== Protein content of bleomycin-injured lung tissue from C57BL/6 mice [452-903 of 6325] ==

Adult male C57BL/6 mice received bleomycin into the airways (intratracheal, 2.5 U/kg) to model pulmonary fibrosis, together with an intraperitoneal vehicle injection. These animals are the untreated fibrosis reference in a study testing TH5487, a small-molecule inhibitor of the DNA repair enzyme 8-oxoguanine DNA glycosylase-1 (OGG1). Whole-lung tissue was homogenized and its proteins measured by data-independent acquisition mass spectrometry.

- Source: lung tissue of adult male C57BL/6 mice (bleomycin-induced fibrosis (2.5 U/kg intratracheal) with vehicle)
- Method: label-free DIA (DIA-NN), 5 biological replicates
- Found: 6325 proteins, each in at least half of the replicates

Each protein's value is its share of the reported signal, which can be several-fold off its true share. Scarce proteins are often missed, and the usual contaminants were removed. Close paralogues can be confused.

rank,gene,protein,abundance (%)
452,Skp1,S-phase kinase-associated protein 1,0.034
453,Serbp1,SERPINE1 mRNA-binding protein 1,0.034
454,Eif2s1,Eukaryotic translation initiation factor 2 subunit 1,0.034
455,Atp5po,"ATP synthase peripheral stalk subunit OSCP, mitochondrial",0.034
456,Rps4x,Small ribosomal subunit protein eS4,0.034
457,Clic3,Chloride intracellular channel protein 3,0.034
458,Fis1,Mitochondrial fission 1 protein,0.034
459,Rap1b,Ras-related protein Rap-1b,0.034
460,Septin2,Septin-2,0.034
461,Spag9,C-Jun-amino-terminal kinase-interacting protein 4,0.034
462,Thbd,Thrombomodulin,0.034
463,Rps11,Small ribosomal subunit protein uS17,0.033
464,Ak3,"GTP:AMP phosphotransferase AK3, mitochondrial",0.033
465,Set,Protein SET,0.033
466,Hint1,Adenosine 5'-monophosphoramidase HINT1,0.033
467,Pcbp2,Poly(rC)-binding protein 2,0.033
468,Vtn,Vitronectin,0.033
469,Abcb9,ABC-type oligopeptide transporter ABCB9,0.033
470,Uqcrc2,"Cytochrome b-c1 complex subunit 2, mitochondrial",0.033
471,Rad23b,UV excision repair protein RAD23 homolog B,0.033
472,Cox7c,"Cytochrome c oxidase subunit 7C, mitochondrial",0.033
473,Copa,Coatomer subunit alpha,0.033
474,Fetub,Fetuin-B,0.033
475,Hyou1,Hypoxia up-regulated protein 1,0.033
476,Ephx1,Epoxide hydrolase 1,0.033
477,Usp10,Ubiquitin carboxyl-terminal hydrolase 10,0.033
478,Pdcd6ip,Programmed cell death 6-interacting protein,0.033
479,Tppp3,Tubulin polymerization-promoting protein family member 3,0.033
480,Rpl15,Large ribosomal subunit protein eL15,0.032
481,Wasf2,Actin-binding protein WASF2,0.032
482,Rps20,Small ribosomal subunit protein uS10,0.032
483,Aqp5,Aquaporin-5,0.032
484,Naca,"Nascent polypeptide-associated complex subunit alpha, muscle-specific form",0.032
485,Cox5a,"Cytochrome c oxidase subunit 5A, mitochondrial",0.032
486,Adam17,Disintegrin and metalloproteinase domain-containing protein 17,0.032
487,Srsf1,Serine/arginine-rich splicing factor 1,0.032
488,Ogdh,2-oxoglutarate dehydrogenase complex component E1,0.032
489,Ranbp1,Ran-specific GTPase-activating protein,0.032
490,Khsrp,Far upstream element-binding protein 2,0.032
491,Cmpk1,UMP-CMP kinase,0.032
492,Atic,Bifunctional purine biosynthesis protein ATIC,0.032
493,Chmp4b,Charged multivesicular body protein 4b,0.032
494,Ca3,Carbonic anhydrase 3,0.031
495,Nherf2,Na(+)/H(+) exchange regulatory cofactor NHE-RF2,0.031
496,Basp1,Brain acid soluble protein 1,0.031
497,Copb1,Coatomer subunit beta,0.031
498,Hsd17b11,Estradiol 17-beta-dehydrogenase 11,0.031
499,Eif4a1,Eukaryotic initiation factor 4A-I,0.031
500,Dld,"Dihydrolipoyl dehydrogenase, mitochondrial",0.031
501,Itpa,Inosine triphosphate pyrophosphatase,0.031
502,Prkcsh,Glucosidase 2 subunit beta,0.031
503,Slco2a1,Solute carrier organic anion transporter family member 2A1,0.031
504,Pc,"Pyruvate carboxylase, mitochondrial",0.031
505,Rps15,Small ribosomal subunit protein uS19,0.031
506,Pabpc1,Polyadenylate-binding protein 1,0.031
507,Myo1b,Unconventional myosin-Ib,0.03
508,Ssr4,Translocon-associated protein subunit delta,0.03
509,Actr3b/Actr3,Actin-related protein 3B,0.03
510,Nlrc3,Protein NLRC3,0.03
511,Ppox,Protoporphyrinogen oxidase,0.03
512,Rpn1,Dolichyl-diphosphooligosaccharide--protein glycosyltransferase subunit 1,0.03
513,Lgmn,Legumain,0.03
514,Ddah2,Putative hydrolase DDAH2,0.03
515,Rhog,Rho-related GTP-binding protein RhoG,0.03
516,Psme2,Proteasome activator complex subunit 2,0.03
517,Magoh/Magohb,Protein mago nashi homolog,0.03
518,Cct7,T-complex protein 1 subunit eta,0.03
519,Crip1,Cysteine-rich protein 1,0.03
520,Rpl26,Large ribosomal subunit protein uL24,0.03
521,Rpl9,Large ribosomal subunit protein uL6,0.03
522,Appl1,DCC-interacting protein 13-alpha,0.03
523,Arpc3,Actin-related protein 2/3 complex subunit 3,0.03
524,Ran,GTP-binding nuclear protein Ran,0.03
525,Sfn,14-3-3 protein sigma,0.03
526,Fermt3,Fermitin family homolog 3,0.03
527,Dnaja2,DnaJ homolog subfamily A member 2,0.029
528,Mtdh,Protein LYRIC,0.029
529,Pon3,Serum paraoxonase/lactonase 3,0.029
530,Ighm,Immunoglobulin heavy constant mu,0.029
531,Akr1c14,3-alpha-hydroxysteroid dehydrogenase type 1,0.029
532,Rpl23,Large ribosomal subunit protein uL14,0.029
533,Sfpq,"Splicing factor, proline- and glutamine-rich",0.029
534,Psma1,Proteasome subunit alpha type-1,0.029
535,Dars1,"Aspartate--tRNA ligase, cytoplasmic",0.029
536,Acot7,Cytosolic acyl coenzyme A thioester hydrolase,0.029
537,Fgb,Fibrinogen beta chain,0.029
538,Hibadh,"3-hydroxyisobutyrate dehydrogenase, mitochondrial",0.029
539,Gclc,Glutamate--cysteine ligase catalytic subunit,0.029
540,Cfh,Complement factor H,0.029
541,Acadm,"Medium-chain specific acyl-CoA dehydrogenase, mitochondrial",0.029
542,Cand1,Cullin-associated NEDD8-dissociated protein 1,0.029
543,Rpl8,Large ribosomal subunit protein uL2,0.029
544,Apoh,Beta-2-glycoprotein 1,0.028
545,Esyt1,Extended synaptotagmin-1,0.028
546,Lims1,LIM and senescent cell antigen-like-containing domain protein 1,0.028
547,Pgm2,Phosphopentomutase,0.028
548,Cdc37,Hsp90 co-chaperone Cdc37,0.028
549,Copg1,Coatomer subunit gamma-1,0.028
550,Calcrl,Calcitonin gene-related peptide type 1 receptor,0.028
551,Isoc1,Isochorismatase domain-containing protein 1,0.028
552,Nme1,Nucleoside diphosphate kinase A,0.028
553,Arcn1,Coatomer subunit delta,0.028
554,Acaa1a,"3-ketoacyl-CoA thiolase A, peroxisomal",0.028
555,Ppp1cb,Serine/threonine-protein phosphatase PP1-beta catalytic subunit,0.028
556,Nudc,Nuclear migration protein nudC,0.028
557,Cast,Calpastatin,0.027
558,Slc25a4,ADP/ATP translocase 1,0.027
559,Wars2,"Tryptophan--tRNA ligase, mitochondrial",0.027
560,Rrbp1,Ribosome-binding protein 1,0.027
561,Rpl27,Large ribosomal subunit protein eL27,0.027
562,St13,Hsc70-interacting protein,0.027
563,Macf1,"Microtubule-actin cross-linking factor 1, isoforms 1/2/3/4",0.027
564,Stip1,Stress-induced-phosphoprotein 1,0.027
565,Plg,Plasminogen,0.027
566,Kpnb1,Importin subunit beta-1,0.027
567,Atp5me,"ATP synthase F(0) complex subunit e, mitochondrial",0.027
568,Snrpd2,Small nuclear ribonucleoprotein Sm D2,0.027
569,Vars1,Valine--tRNA ligase,0.027
570,Rps26,Small ribosomal subunit protein eS26,0.027
571,Psmd1,26S proteasome non-ATPase regulatory subunit 1,0.026
572,Atp1b1,Sodium/potassium-transporting ATPase subunit beta-1,0.026
573,Ganab,Neutral alpha-glucosidase AB,0.026
574,Glrx3,Glutaredoxin-3,0.026
575,Adk,Adenosine kinase,0.026
576,Rpl38,Large ribosomal subunit protein eL38,0.026
577,Slc12a7,Solute carrier family 12 member 7,0.026
578,Rps16,Small ribosomal subunit protein uS9,0.026
579,Gatd3,"Glutamine amidotransferase-like class 1 domain-containing protein 3, mitochondrial",0.026
580,Cat,Catalase,0.026
581,Gstk1,Glutathione S-transferase kappa 1,0.026
582,Nes,Nestin,0.026
583,Eif4h,Eukaryotic translation initiation factor 4H,0.026
584,Sucla2,"Succinate--CoA ligase [ADP-forming] subunit beta, mitochondrial",0.026
585,Dnajc3,DnaJ homolog subfamily C member 3,0.026
586,Hdlbp,Vigilin,0.026
587,Atp5pf,"ATP synthase peripheral stalk subunit F6, mitochondrial",0.026
588,Epb41l2,Band 4.1-like protein 2,0.026
589,Snrk,SNF-related serine/threonine-protein kinase,0.026
590,Crip2,Cysteine-rich protein 2,0.026
591,Ap2b1,AP-2 complex subunit beta,0.026
592,Tgtp2/Tgtp1,T-cell-specific guanine nucleotide triphosphate-binding protein 2,0.026
593,Stx7,Syntaxin-7,0.026
594,Serpinb9,Leukocyte elastase inhibitor,0.026
595,Inpp5b,"Type II inositol 1,4,5-trisphosphate 5-phosphatase",0.026
596,Pitpnb,Phosphatidylinositol transfer protein beta isoform,0.026
597,Vps35,Vacuolar protein sorting-associated protein 35,0.026
598,Psma4,Proteasome subunit alpha type-4,0.026
599,M6pr,Cation-dependent mannose-6-phosphate receptor,0.026
600,Ilk,Scaffold protein ILK,0.025
601,Limch1,LIM and calponin homology domains-containing protein 1,0.025
602,Kctd12,BTB/POZ domain-containing protein KCTD12,0.025
603,Tpt1,Translationally-controlled tumor protein,0.025
604,Mob4,MOB-like protein phocein,0.025
605,Rbbp9,Serine hydrolase RBBP9,0.025
606,Gstm2,Glutathione S-transferase Mu 2,0.025
607,Hnrnpl,Heterogeneous nuclear ribonucleoprotein L,0.025
608,Sorbs3,Vinexin,0.025
609,Dazap1,DAZ-associated protein 1,0.025
610,Sfxn3,Sideroflexin-3,0.025
611,Ifitm3,Interferon-induced transmembrane protein 3,0.025
612,Gars1,Glycine--tRNA ligase,0.025
613,Ufm1,Ubiquitin-fold modifier 1,0.025
614,Psmc3,26S proteasome regulatory subunit 6A,0.025
615,Vasp,Vasodilator-stimulated phosphoprotein,0.025
616,Rab2a,Ras-related protein Rab-2A,0.025
617,Scp2,Sterol carrier protein 2,0.025
618,Myof,Myoferlin,0.025
619,Dync1i2,Cytoplasmic dynein 1 intermediate chain 2,0.025
620,Vwa5a,von Willebrand factor A domain-containing protein 5A,0.025
621,Pgp,Glycerol-3-phosphate phosphatase,0.025
622,Bacc1,BPTF-associated chromatin complex component 1,0.025
623,Arpc5,Actin-related protein 2/3 complex subunit 5,0.025
624,Trim25,E3 ubiquitin/ISG15 ligase TRIM25,0.025
625,Nampt,Nicotinamide phosphoribosyltransferase,0.025
626,Gmfb,Glia maturation factor beta,0.025
627,Plvap,Plasmalemma vesicle-associated protein,0.025
628,Rpl17,Large ribosomal subunit protein uL22,0.025
629,Erp44,Endoplasmic reticulum resident protein 44,0.025
630,Suclg1,"Succinate--CoA ligase [ADP/GDP-forming] subunit alpha, mitochondrial",0.025
631,Tax1bp3,Tax1-binding protein 3,0.025
632,Bgn,Biglycan,0.025
633,Pecam1,Platelet endothelial cell adhesion molecule,0.025
634,Tecr,Very-long-chain enoyl-CoA reductase,0.025
635,Ap2a2,AP-2 complex subunit alpha-2,0.024
636,Glrx,Glutaredoxin-1,0.024
637,Parva,Alpha-parvin,0.024
638,Pafah1b1,Platelet-activating factor acetylhydrolase IB subunit beta,0.024
639,Arl8b,ADP-ribosylation factor-like protein 8B,0.024
640,Rpl13a,Large ribosomal subunit protein uL13,0.024
641,Tufm,"Elongation factor Tu, mitochondrial",0.024
642,Txndc17,Thioredoxin domain-containing protein 17,0.024
643,Cct5,T-complex protein 1 subunit epsilon,0.024
644,Tbc1d4,TBC1 domain family member 4,0.024
645,Rpl30,Large ribosomal subunit protein eL30,0.024
646,Cfb,Complement factor B,0.024
647,Glo1,Lactoylglutathione lyase,0.024
648,Flnb,Filamin-B,0.024
649,Tmed2,Transmembrane emp24 domain-containing protein 2,0.024
650,Phb1,Prohibitin 1,0.024
651,Blvra,Biliverdin reductase A,0.024
652,Rnpep,Aminopeptidase B,0.024
653,Nucb1,Nucleobindin-1,0.024
654,Ctsz,Cathepsin Z,0.024
655,Hm13,Signal peptide peptidase,0.024
656,Nipsnap2,Protein NipSnap homolog 2,0.023
657,Uba2,SUMO-activating enzyme subunit 2,0.023
658,Ppp1r2,Protein phosphatase inhibitor 2,0.023
659,Alcam,CD166 antigen,0.023
660,Ap1b1,AP-1 complex subunit beta-1,0.023
661,Ifi47,GTP-binding protein,0.023
662,Ttn,Titin,0.023
663,Dbnl,Drebrin-like protein,0.023
664,Tardbp,TAR DNA-binding protein 43,0.023
665,Capg,Macrophage-capping protein,0.023
666,Metap1,Methionine aminopeptidase 1,0.023
667,Cul5,Cullin-5,0.023
668,Arg2,"Arginase-2, mitochondrial",0.023
669,Mapre1,Microtubule-associated protein RP/EB family member 1,0.023
670,Ufc1,Ubiquitin-fold modifier-conjugating enzyme 1,0.023
671,F2,Prothrombin,0.023
672,Pgrmc1,Membrane-associated progesterone receptor component 1,0.023
673,Tpm1,Tropomyosin alpha-1 chain,0.023
674,Gpx4,Phospholipid hydroperoxide glutathione peroxidase GPX4,0.023
675,Psmc2,26S proteasome regulatory subunit 7,0.023
676,Krt8,"Keratin, type II cytoskeletal 8",0.023
677,Rpl10,Large ribosomal subunit protein uL16,0.023
678,Cyp2b10,Cytochrome P450 2B10,0.023
679,Cd81,CD81 antigen,0.023
680,Snd1,Staphylococcal nuclease domain-containing protein 1,0.023
681,Mthfd1,"C-1-tetrahydrofolate synthase, cytoplasmic",0.023
682,Elavl1,ELAV-like protein 1,0.023
683,Hprt1,Hypoxanthine-guanine phosphoribosyltransferase,0.023
684,Efhd2,EF-hand domain-containing protein D2,0.022
685,Cyc1,"Cytochrome c1, heme protein, mitochondrial",0.022
686,Gss,Glutathione synthetase,0.022
687,Spcs3,Signal peptidase complex subunit 3,0.022
688,Eif6,Eukaryotic translation initiation factor 6,0.022
689,Cyrib,CYFIP-related Rac1 interactor B,0.022
690,Anxa7,Annexin A7,0.022
691,Adss2,Adenylosuccinate synthetase isozyme 2,0.022
692,Ddost,Dolichyl-diphosphooligosaccharide--protein glycosyltransferase 48 kDa subunit,0.022
693,Tjp1,Tight junction protein 1,0.022
694,Txndc5,Thioredoxin domain-containing protein 5,0.022
695,Hnrnpul2,Heterogeneous nuclear ribonucleoprotein U-like protein 2,0.022
696,S100a4,Protein S100-A4,0.022
697,Krt19,"Keratin, type I cytoskeletal 19",0.022
698,Uba1y/Uba1,Ubiquitin-like modifier-activating enzyme 1 Y,0.022
699,Rpl31,Large ribosomal subunit protein eL31,0.022
700,Aldh6a1,"Methylmalonate-semialdehyde/malonate-semialdehyde dehydrogenase [acylating], mitochondrial",0.022
701,Eif3b,Eukaryotic translation initiation factor 3 subunit B,0.022
702,Dctn2,Dynactin subunit 2,0.022
703,Stat1,Signal transducer and activator of transcription 1,0.022
704,Rps27,Small ribosomal subunit protein eS27,0.022
705,Pdlim2,PDZ and LIM domain protein 2,0.022
706,Cyp2s1,Cytochrome P450 2S1,0.022
707,Psmc6,26S proteasome regulatory subunit 10B,0.022
708,Cox7a2,"Cytochrome c oxidase subunit 7A2, mitochondrial",0.022
709,Lyz2,Lysozyme C-2,0.022
710,Prkar2a,cAMP-dependent protein kinase type II-alpha regulatory subunit,0.022
711,G6pdx,Glucose-6-phosphate 1-dehydrogenase X,0.022
712,Atp2b1,Plasma membrane calcium-transporting ATPase 1,0.022
713,Pacsin2,Protein kinase C and casein kinase substrate in neurons protein 2,0.022
714,Elob,Elongin-B,0.022
715,Ctnnd1,Catenin delta-1,0.022
716,Acss2,"Acetyl-coenzyme A synthetase, cytoplasmic",0.022
717,Srsf2,Serine/arginine-rich splicing factor 2,0.022
718,Vps26a,Vacuolar protein sorting-associated protein 26A,0.022
719,Hnrnpm,Heterogeneous nuclear ribonucleoprotein M,0.022
720,Rdx,Radixin,0.021
721,Rab10,Ras-related protein Rab-10,0.021
722,Acadsb,"Short/branched chain specific acyl-CoA dehydrogenase, mitochondrial",0.021
723,Dennd4c,DENN domain-containing protein 4C,0.021
724,Rps19,Small ribosomal subunit protein eS19,0.021
725,Tmpo,"Lamina-associated polypeptide 2, isoforms alpha/zeta",0.021
726,Nsfl1c,NSFL1 cofactor p47,0.021
727,Isg15,Ubiquitin-like protein ISG15,0.021
728,H6pd,GDH/6PGL endoplasmic bifunctional protein,0.021
729,Dynll1,"Dynein light chain 1, cytoplasmic",0.021
730,Gpx5/Gpx3,Epididymal secretory glutathione peroxidase,0.021
731,Eif3a,Eukaryotic translation initiation factor 3 subunit A,0.021
732,Hspa4,Heat shock 70 kDa protein 4,0.021
733,Cdh13,Cadherin-13,0.021
734,Hspa1l/Hspa1b/Hspa1a,Heat shock 70 kDa protein 1-like,0.021
735,Ckm,Creatine kinase M-type,0.021
736,Purb,Transcriptional regulator protein Pur-beta,0.021
737,Nutf2,Nuclear transport factor 2,0.021
738,Psmd7,26S proteasome non-ATPase regulatory subunit 7,0.021
739,Rpl7a,Large ribosomal subunit protein eL8,0.021
740,Ssr1,Translocon-associated protein subunit alpha,0.021
741,Eif2s2,Eukaryotic translation initiation factor 2 subunit 2,0.021
742,Alad,Delta-aminolevulinic acid dehydratase,0.021
743,Rps10,Small ribosomal subunit protein eS10,0.021
744,Cct6a,T-complex protein 1 subunit zeta,0.021
745,H4c1,Histone H4,0.021
746,Hykk,Hydroxylysine kinase,0.02
747,Hnrnpc,Heterogeneous nuclear ribonucleoproteins C1/C2,0.02
748,Glg1,Golgi apparatus protein 1,0.02
749,Stau1,Double-stranded RNA-binding protein Staufen homolog 1,0.02
750,Pmm2,Phosphomannomutase 2,0.02
751,Ddx1,ATP-dependent RNA helicase DDX1,0.02
752,Ace3/Ace,Angiotensin-converting enzyme-like protein Ace3,0.02
753,Lgals3,Galectin-3,0.02
754,Itih3,Inter-alpha-trypsin inhibitor heavy chain H3,0.02
755,Rps27a,Ubiquitin-ribosomal protein eS31 fusion protein,0.02
756,Aqp1,Aquaporin-1,0.02
757,QNG1,Queuosine 5'-phosphate N-glycosylase/hydrolase,0.02
758,D1Pas1/Ddx3y/Ddx3x,Putative ATP-dependent RNA helicase Pl10,0.02
759,Tjp2,Tight junction protein 2,0.02
760,Myadm,Myeloid-associated differentiation marker,0.02
761,Coro1c,Coronin-1C,0.02
762,Eprs1,Bifunctional glutamate/proline--tRNA ligase,0.02
763,Nans,N-acetylneuraminate-9-phosphate synthase,0.02
764,Kars1,Lysine--tRNA ligase,0.02
765,Acly,ATP-citrate synthase,0.02
766,Ptpa,Serine/threonine-protein phosphatase 2A activator,0.02
767,Pgm1,Phosphoglucomutase-1,0.02
768,Ddah1,"N(G),N(G)-dimethylarginine dimethylaminohydrolase 1",0.02
769,Sypl1,Synaptophysin-like protein 1,0.02
770,Impa1,Inositol monophosphatase 1,0.02
771,Ckap4,Cytoskeleton-associated protein 4,0.02
772,Uqcrh,"Cytochrome b-c1 complex subunit 6, mitochondrial",0.02
773,Tmem43,Transmembrane protein 43,0.02
774,Akap13,A-kinase anchor protein 13,0.02
775,Pygb,"Glycogen phosphorylase, brain form",0.02
776,Cdv3,Protein CDV3,0.02
777,Bphl,Serine hydrolase BPHL,0.02
778,Tcp1,T-complex protein 1 subunit alpha,0.02
779,Pon1,Serum paraoxonase/arylesterase 1,0.02
780,Serpinb6b,NK13,0.02
781,Atp1a3/Atp1a2/Atp1a1,Sodium/potassium-transporting ATPase subunit alpha-3,0.02
782,Caprin1,Caprin-1,0.02
783,Eif2s3x/Eif2s3y,"Eukaryotic translation initiation factor 2 subunit 3, X-linked",0.02
784,Usp5,Ubiquitin carboxyl-terminal hydrolase 5,0.02
785,Ugp2,UTP--glucose-1-phosphate uridylyltransferase,0.02
786,Snrpb/Snrpn,Small nuclear ribonucleoprotein-associated protein B,0.019
787,Crk,Adapter molecule crk,0.019
788,Phb2,Prohibitin-2,0.019
789,Xpo1,Exportin-1,0.019
790,Sec61b,Protein transport protein Sec61 subunit beta,0.019
791,C4b,Complement C4-B,0.019
792,Ssb,Lupus La protein homolog,0.019
793,Vps29,Vacuolar protein sorting-associated protein 29,0.019
794,Ube2k,Ubiquitin-conjugating enzyme E2 K,0.019
795,Ptk2,Focal adhesion kinase 1,0.019
796,Rpl35,Large ribosomal subunit protein uL29,0.019
797,Cd93,Complement component C1q receptor,0.019
798,Camp,Cathelicidin antimicrobial peptide,0.019
799,Ca4,Carbonic anhydrase 4,0.019
800,Aldh4a1,"Delta-1-pyrroline-5-carboxylate dehydrogenase, mitochondrial",0.019
801,U2af2,Splicing factor U2AF 65 kDa subunit,0.019
802,Hspg2,Basement membrane-specific heparan sulfate proteoglycan core protein,0.019
803,Anxa11,Annexin A11,0.019
804,Rmdn3,Regulator of microtubule dynamics protein 3,0.019
805,Prkar1a,cAMP-dependent protein kinase type I-alpha regulatory subunit,0.019
806,Psma5,Proteasome subunit alpha type-5,0.019
807,Cltb,Clathrin light chain B,0.019
808,Ddx39a/Ddx39b,ATP-dependent RNA helicase DDX39A,0.019
809,Rpl35a,Large ribosomal subunit protein eL33,0.019
810,Sftpc,Surfactant protein C,0.019
811,Sub1,Activated RNA polymerase II transcriptional coactivator p15,0.019
812,Rab5c,Ras-related protein Rab-5C,0.019
813,Adss1,Adenylosuccinate synthetase isozyme 1,0.019
814,Map1a,Microtubule-associated protein 1A,0.019
815,Lsp1,Lymphocyte-specific protein 1,0.019
816,Ndufv2,"NADH dehydrogenase [ubiquinone] flavoprotein 2, mitochondrial",0.019
817,Azgp1,Zinc-alpha-2-glycoprotein,0.019
818,Cd47,Leukocyte surface antigen CD47,0.019
819,Snx6,Sorting nexin-6,0.019
820,Etfdh,"Electron transfer flavoprotein-ubiquinone oxidoreductase, mitochondrial",0.019
821,Atox1,Copper transport protein ATOX1,0.019
822,Gvin1,Interferon-induced very large GTPase 1,0.019
823,Lrp1,Prolow-density lipoprotein receptor-related protein 1,0.019
824,Hsd17b10,3-hydroxyacyl-CoA dehydrogenase type-2,0.019
825,Carhsp1,Calcium-regulated heat stable protein 1,0.019
826,Plek,Pleckstrin,0.019
827,Gstt3,Glutathione S-transferase theta-3,0.019
828,Glod4,Glyoxalase domain-containing protein 4,0.019
829,Gpnmb,Transmembrane glycoprotein NMB,0.019
830,Abhd14b,Putative protein-lysine deacylase ABHD14B,0.018
831,Ahsa1,Activator of 90 kDa heat shock protein ATPase homolog 1,0.018
832,Rps21,Small ribosomal subunit protein eS21,0.018
833,Sarg,Specifically androgen-regulated gene protein,0.018
834,Ppp3ca,Protein phosphatase 3 catalytic subunit alpha,0.018
835,Acadvl,"Very long-chain specific acyl-CoA dehydrogenase, mitochondrial",0.018
836,Atxn3,Ataxin-3,0.018
837,Ctsa,Lysosomal protective protein,0.018
838,Khdrbs1,"KH domain-containing, RNA-binding, signal transduction-associated protein 1",0.018
839,Immt,MICOS complex subunit Mic60,0.018
840,Pin1,Peptidyl-prolyl cis-trans isomerase NIMA-interacting 1,0.018
841,Rpl21,Large ribosomal subunit protein eL21,0.018
842,Aimp1,Aminoacyl tRNA synthase complex-interacting multifunctional protein 1,0.018
843,Ppa1,Inorganic pyrophosphatase,0.018
844,Krt7,"Keratin, type II cytoskeletal 7",0.018
845,Vwf,von Willebrand factor,0.018
846,Rbm39,RNA-binding protein 39,0.018
847,Vta1,Vacuolar protein sorting-associated protein VTA1 homolog,0.018
848,Cyp2b13,Cytochrome P450,0.018
849,Ide,Insulin-degrading enzyme,0.018
850,Hk1,Hexokinase-1,0.018
851,Sf3b3,Splicing factor 3B subunit 3,0.018
852,Psma6,Proteasome subunit alpha type-6,0.018
853,Hexb,Beta-hexosaminidase subunit beta,0.018
854,Psmd2,26S proteasome non-ATPase regulatory subunit 2,0.018
855,Ltbp2,Latent-transforming growth factor beta-binding protein 2,0.018
856,Ipo5,Importin-5,0.018
857,Hnrnpa0,Heterogeneous nuclear ribonucleoprotein A0,0.018
858,Psma8/Psma7,Proteasome subunit alpha type-8,0.018
859,Cav2,Caveolin-2,0.018
860,Ddx5,Probable ATP-dependent RNA helicase DDX5,0.018
861,Srsf7,Serine/arginine-rich splicing factor 7,0.018
862,Rpl32,Large ribosomal subunit protein eL32,0.018
863,Sec23b,Protein transport protein Sec23B,0.018
864,Srsf4,Serine/arginine-rich splicing factor 4,0.018
865,Idh3a,"Isocitrate dehydrogenase [NAD] subunit alpha, mitochondrial",0.018
866,Mlec,Malectin,0.018
867,Tnks1bp1,182 kDa tankyrase-1-binding protein,0.018
868,Dync1li2,Cytoplasmic dynein 1 light intermediate chain 2,0.018
869,Cnpy2,Protein canopy homolog 2,0.017
870,Epn2,Epsin-2,0.017
871,Copb2,Coatomer subunit beta',0.017
872,Atl3,Atlastin-3,0.017
873,Pitpna,Phosphatidylinositol transfer protein alpha isoform,0.017
874,Cpne1,Copine-1,0.017
875,Tnni3,"Troponin I, cardiac muscle",0.017
876,Vamp8,Vesicle-associated membrane protein 8,0.017
877,Adsl,Adenylosuccinate lyase,0.017
878,Cd44,CD44 antigen,0.017
879,Psmb1,Proteasome subunit beta type-1,0.017
880,Ivd,"Isovaleryl-CoA dehydrogenase, mitochondrial",0.017
881,Bsg,Basigin,0.017
882,Kif5c/Kif5a/Kif5b,Kinesin heavy chain isoform 5C,0.017
883,Ehd3,EH domain-containing protein 3,0.017
884,Rpl36a,Large ribosomal subunit protein eL42,0.017
885,Lamp1,Lysosome-associated membrane glycoprotein 1,0.017
886,Rab6a,Ras-related protein Rab-6A,0.017
887,Arfgef2,Brefeldin A-inhibited guanine nucleotide-exchange protein 2,0.017
888,Atp6v1c1,V-type proton ATPase subunit C 1,0.017
889,Cope,Coatomer subunit epsilon,0.017
890,Ppl,Periplakin,0.017
891,Eif3l,Eukaryotic translation initiation factor 3 subunit L,0.017
892,Lum,Lumican,0.017
893,Snx5,Sorting nexin-5,0.017
894,Mtco2,Cytochrome c oxidase subunit 2,0.017
895,Thbs1,Thrombospondin-1,0.017
896,Ndufb10,NADH dehydrogenase [ubiquinone] 1 beta subcomplex subunit 10,0.017
897,Septin4,Septin-4,0.017
898,Rps12,Small ribosomal subunit protein eS12,0.017
899,Snx3,Sorting nexin-3,0.017
900,Aip,AH receptor-interacting protein,0.017
901,Dpysl3,Dihydropyrimidinase-related protein 3,0.017
902,Ndufa10,"NADH dehydrogenase [ubiquinone] 1 alpha subcomplex subunit 10, mitochondrial",0.017
903,Chchd2,Coiled-coil-helix-coiled-coil-helix domain-containing protein 2,0.017